SH2B1 – SH2B adapter protein 1, Homo sapiens

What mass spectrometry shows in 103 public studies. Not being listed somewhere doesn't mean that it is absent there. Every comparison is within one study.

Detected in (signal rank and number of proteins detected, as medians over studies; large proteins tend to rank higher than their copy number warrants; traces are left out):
- iPSC-derived dopaminergic neurons; #560 of 8800 (1 study)
- articular chondrocytes; #1200 of 7200 (1 study)
- brain organoids (Homo sapiens with Oropouche virus); #1200 of 5200 (1 study)
- chorionic villi; #940 of 1500 (1 study)
- Caco-2 cells; #2200 of 6000 (2 studies, 1100 to 3400)
- jejunal mucosa; #2400 of 6400 (1 study)
- NLF cells; #1800 of 3600 (1 study)
- jejunal enteroids; #2500 of 6700 (1 study)
- cerebellum; #1900 of 3900 (1 study)
- NBL-S cells; #2100 of 3900 (1 study)
- bone marrow mesenchymal stromal cells; #2700 of 5800 (1 study)
- middle temporal gyrus; #2100 of 3200 (1 study)
- sensorimotor cortex; #2100 of 3200 (1 study)
- CA1 region of hippocampus; #2800 of 5300 (1 study)
- MDA-MB-231 cells; #3400 of 7900 (2 studies, 2800 to 4100)
- cortical organoids; #3300 of 6100 (1 study)
- kidney tubules; #3100 of 5000 (1 study)
- iPSC-derived neurons; #4000 of 8200 (2 studies, 3200 to 4800)
- hippocampus; #3200 of 5000 (2 studies, 3100 to 3300)
- jejunal enterocytes; #3600 of 6200 (1 study)
- Merkel cell carcinoma xenograft tumor (Homo sapiens with Mus musculus); #4800 of 11000 (1 study)
- perirhinal cortex; #3300 of 4900 (1 study)
- RCC4 cells; #3700 of 6300 (1 study)
- entorhinal cortex; #3300 of 4800 (1 study)
- HEK293T cells; #4200 of 8000 (6 studies, 3700 to 4700)
- 1321N1 cells; #4900 of 11000 (1 study)
- white matter; #3900 of 6900 (1 study)
- brain; #3500 of 5500 (2 studies, 2700 to 4300)
- cerebral organoids; #3700 of 6100 (1 study)
- prefrontal cortex; #4500 of 8500 (1 study)
- D283 Med cells; #4800 of 9600 (1 study)
- retinal pigment epithelium; #4200 of 7100 (1 study)
- HT-29 cells; #4900 of 9400 (2 studies, 3300 to 6500)
- hippocampal graft (Homo sapiens with Mus musculus); #4400 of 7600 (1 study)
- induced neurons; #4400 of 7600 (3 studies, 4400 to 5200)
- kidney cortex; #4000 of 6200 (1 study)
- NCI-H2030 cells; #4700 of 7900 (1 study)
- SK-MEL-2 cells; #4800 of 8000 (1 study)
- U2OS cells; #5100 of 8700 (3 studies, 4200 to 6800)
- IMR-90 cells; #4700 of 7500 (1 study)
- iPSC-derived retinal pigment epithelium; #4800 of 7600 (1 study)
- blood outgrowth endothelial cells; #5100 of 8300 (1 study)
- BLM cells; #4900 of 7700 (1 study)
- cancer cell lines; #4800 of 7300 (1 study)
- MD55A3 cells; #4900 of 7700 (1 study)
- lung endothelial cells; #5200 of 8500 (1 study)
- aortic endothelial cells; #5200 of 8600 (1 study)
- MDA-MB-468 cells; #5900 of 11000 (1 study)
- SK-N-BE(2) cells; #4900 of 7600 (1 study)
- SK-MEL-28 cells; #5900 of 11000 (1 study)
- metastatic pancreatic ductal adenocarcinoma tumor; #4800 of 7000 (1 study)
- cardiac endothelial cells; #5300 of 8400 (1 study)
- liver endothelial cells; #5300 of 8400 (1 study)
- iPSC-derived neural cells; #5300 of 8300 (1 study)
- A2780 cells; #5000 of 7300 (1 study)
- medulloblastoma; #5100 of 7700 (2 studies, 4900 to 5400)
- HEK293 cells; #5400 of 8500 (6 studies, 4800 to 7000)
- MCF-7 cells; #5100 of 7400 (1 study)
- Flp-In 293 cells; #5200 of 7700 (1 study)
- HCT116 cells; #5800 of 9700 (2 studies, 5400 to 6300)
- medulloblastoma tumor; #5400 of 8300 (1 study)
- cultured cancer cells; #5500 of 8300 (1 study)
- A549 cells; #5400 of 8100 (3 studies, 5300 to 5800)
- melanoma cells; #5200 of 7400 (1 study)
- kidney endothelial cells; #5600 of 8500 (1 study)
- HepG2 cells; #5300 of 7700 (3 studies, 2400 to 6200)
- A375 cells; #5400 of 8000 (2 studies)
- brain endothelial cells; #5600 of 8500 (1 study)
- OPM-2 cells; #5600 of 8100 (1 study)
- ARPE-19 cells; #5700 of 8300 (1 study)
- NCI-H660 cells; #6100 of 9500 (1 study)
- induced pluripotent stem cells; #5900 of 8800 (2 studies, 5400 to 6400)
- HUVEC; #6000 of 8900 (2 studies, 5700 to 6400)
- SH-SY5Y cells; #6200 of 9400 (3 studies, 4200 to 6400)
- LS180 cells; #6700 of 11000 (1 study)
- T-REx-293 cells; #6200 of 8900 (1 study)
- Huh7 cells; #7000 of 11000 (1 study)

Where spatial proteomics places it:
- cytosol; U2OS cells, HEK293 cells
- cytosol, including cytoskeleton; HCC827 cells

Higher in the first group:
- 14 days of differentiation (PBS) vs undifferentiated [human neural stem cells differentiated in culture for 14 days vs human neural stem cells in culture]: 2.6× (n=3)
- auxin-induced UPF1 depletion (18 h) vs DMSO [human HCT116 cells with auxin-inducible degron-tagged UPF1]: 1.5× (n=5)
- auxin-induced UPF1 depletion (24 h) vs DMSO [human HCT116 cells with auxin-inducible degron-tagged UPF1]: 1.6× (n=4)
- induced hepatocytes vs iPSCs, both control [induced hepatocytes differentiated from human iPSCs in culture vs human induced pluripotent stem cells]: 2.3× (n=5)
- Ngn2-induced neurons (18 days) vs hiPSCs [human hiPSC-derived Ngn2-induced neurons vs human hiPSCs]: 4.7× (n=2)
- day 2 vs day 0 of neuronal differentiation [H9 human embryonic stem cells differentiating into induced neurons by NGN2 induction]: 1.3× (n=2)
- day 4 vs day 0 of neuronal differentiation [H9 human embryonic stem cells differentiating into induced neurons by NGN2 induction]: 1.7× (n=2)
- day 6 vs day 0 of neuronal differentiation [H9 human embryonic stem cells differentiating into induced neurons by NGN2 induction]: 2.2× (n=2)
- day 8 vs day 0 of neuronal differentiation [H9 human embryonic stem cells differentiating into induced neurons by NGN2 induction]: 1.8× (n=2); this study has 2 more such comparisons
- day 7 of neuronal induction vs undifferentiated iPSCs [human iPSC-derived cells carrying doxycycline-inducible NGN2, cultured feeder-free]: 3.6× (n=3)
- day 14 of neuronal induction vs undifferentiated iPSCs [human iPSC-derived cells carrying doxycycline-inducible NGN2, cultured feeder-free]: 3.8× (n=3)
- day 60 vs day 5 of maturation, wild type [human iPSC-derived cardiomyocytes]: quantified only in WT day 60 flat (n=3)
- day 60 vs day 5 of maturation, cTnC D65A mutant [human iPSC-derived cardiomyocytes]: 4.6× (n=3)
- iPSC-derived endothelial cells (day 21) vs undifferentiated iPSCs [human iPSC-derived endothelial cells vs human induced pluripotent stem cells]: 3.1× (n=3)
- day 7 of neuronal differentiation vs undifferentiated iPSCs [human KOLF2.1J iPSCs differentiated into neurons in culture]: 1.9× (n=5)
- day 10 of neuronal differentiation vs undifferentiated iPSCs [human KOLF2.1J iPSCs differentiated into neurons in culture]: 2.4× (n=5)
- day 14 of neuronal differentiation vs undifferentiated iPSCs [human KOLF2.1J iPSCs differentiated into neurons in culture]: 2.6× (n=5)
- day 21 of neuronal differentiation vs undifferentiated iPSCs [human KOLF2.1J iPSCs differentiated into neurons in culture]: 2.8× (n=5)
- day 28 of neuronal differentiation vs undifferentiated iPSCs [human KOLF2.1J iPSCs differentiated into neurons in culture]: 2.6× (n=5)
- differentiation day 3 (72 h) vs proliferating myoblasts (day -1) [immortalized human KM155C25 skeletal muscle satellite cells]: 1.3× (n=3)
- differentiation day 4 (96 h) vs proliferating myoblasts (day -1) [immortalized human KM155C25 skeletal muscle satellite cells]: 1.4× (n=3)
- day 18 vs day 0 of neuronal induction, 3D culture [human ReNcell neural stem cells differentiated into neurons]: 1.5× (n=2)
- differentiated vs undifferentiated, wild type [human SH-SY5Y neuroblastoma cells]: 4.4× (n=3)
- retinoic acid in 3% FBS for 6 days vs undifferentiated [human SH-SY5Y neuroblastoma cells]: 2.7× (n=3)
- Sertoli cell only syndrome vs obstructive azoospermia with normal spermatogenesis [formalin-fixed paraffin-embedded testis biopsies from men with azoospermia]: 2× (n=9)

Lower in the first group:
- 5 µM FRB44 vs untreated [patient-derived GNS166 glioma stem cells cultured as adherent neural stem cell cultures]: 2.4× (n=4)
- diclofenac plus interleukin-6 vs interleukin-6 alone [human HepG2 hepatoma cells]: 1.5× (n=3)
- JC polyomavirus infection (day 14) vs mock infection [small extracellular vesicles from the supernatant of human iPSC-derived astrocytes]: 1.5× (n=4)
- JC polyomavirus infection (day 21) vs mock infection [small extracellular vesicles from the supernatant of human iPSC-derived astrocytes]: 1.9× (n=4)
- JC polyomavirus infection (day 28) vs mock infection [small extracellular vesicles from the supernatant of human iPSC-derived astrocytes]: 1.8× (n=4)
- IFN-γ (48 h) vs no IFN-γ, both with PTP4A1 siRNA [human NCI-H1944 lung adenocarcinoma cells]: 1.3× (n=3)
- 10 µM TBBPA vs DMSO (4 days) [in vitro differentiated human SGBS adipocytes]: 1.7× (n=4)
- 10 µM TCBPA vs DMSO (4 days) [in vitro differentiated human SGBS adipocytes]: 1.8× (n=4)
- 10 µM TBBPA vs DMSO (8 days) [in vitro differentiated human SGBS adipocytes]: 1.6× (n=4)
- 10 µM TCBPA vs DMSO (8 days) [in vitro differentiated human SGBS adipocytes]: 1.5× (n=4)
- CDS2 knockout vs control sgRNA [human SK-MEL-2 melanoma cells]: 1.8× (n=4)

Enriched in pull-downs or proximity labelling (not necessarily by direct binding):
- AS25 monobody pull-down vs HA4 Y87A control monobody pull-down [streptavidin pull-downs with biotinylated monobodies from human K562 cell lysate]: quantified only in AS25 (n=3)
- TRF2 ChIP vs IgG ChIP [anti-telomere-factor ChIP pull-downs of crosslinked chromatin from human U2OS cells]: quantified only in TRF2 ChIP (n=4)
- TRF2 ChIP vs IgG ChIP [anti-TRF2 ChIP from crosslinked human U2OS cells vs anti-IgG ChIP from crosslinked human U2OS cells]: quantified only in TRF2 ChIP (n=4)

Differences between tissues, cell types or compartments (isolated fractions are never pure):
- fibroblast-like synoviocytes vs mesenchymal stromal cells [Homo sapiens]: 7.5× lower (n=5)

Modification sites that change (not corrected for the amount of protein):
- S125 phosphorylation (Q9NRF2): CRP-XL (10 µg/ml, 5 min) vs resting [washed blood platelets from healthy adult volunteers]: 1.4× lower (n=5)
- S125 phosphorylation (Q9NRF2): 10% serum (10 min) vs untreated [human HaCaT cells]: 37× lower (n=4)
- S125 phosphorylation (Q9NRF2): vvDD-IL2 vaccinia virus infection vs mock [human PANC-1 pancreatic carcinoma cells]: 1.7× lower (n=4)
- S125 phosphorylation (Q9NRF2): 8 days vs 0 min of differentiation [human pluripotent stem cells differentiating into cerebral organoids]: 1.4× higher (n=4)
- S126 phosphorylation (Q9NRF2): differentiated adipocytes (solvent) vs preadipocytes [differentiated human SGBS adipocytes at day 12 vs human SGBS preadipocytes]: 1.6× higher (n=4)
- S219 phosphorylation (Q9NRF2): 4 days vs 0 min of differentiation [human pluripotent stem cells differentiating into cerebral organoids]: 1.3× lower (n=4)
- S376 phosphorylation (Q9NRF2): 10% serum (10 min) vs untreated [human ML-1 cells]: 4.1× higher (n=4)
- S88 phosphorylation (Q9NRF2): 10% serum (10 min) vs untreated [human DLD-1 cells]: 5.5× higher (n=4)
- S88 phosphorylation (Q9NRF2): 10% serum (10 min) vs untreated [human HaCaT cells]: 6.5× higher (n=4)
- S96 phosphorylation (Q9NRF2): 10% serum (10 min) vs untreated [human BT-474 cells]: 3.1× higher (n=4)
- S96 phosphorylation (Q9NRF2): 10% serum (10 min) vs untreated [human cardiac myocytes (HCM) in culture]: 1.6× higher (n=4)
- S96 phosphorylation (Q9NRF2): 10% serum (10 min) vs untreated [human DLD-1 cells]: 5.2× higher (n=4)
- S96 phosphorylation (Q9NRF2): 10% serum (10 min) vs untreated [human HaCaT cells]: 14× higher (n=4)
- S96 phosphorylation (Q9NRF2): 10% serum (10 min) vs untreated [human HepG2 cells]: 2.1× higher (n=4)
- S96 phosphorylation (Q9NRF2): 10% serum (10 min) vs untreated [human MIA PaCa-2 cells]: 2.4× higher (n=4)
- S96 phosphorylation (Q9NRF2): 10% serum (10 min) vs untreated [human ML-1 cells]: 3.6× higher (n=4)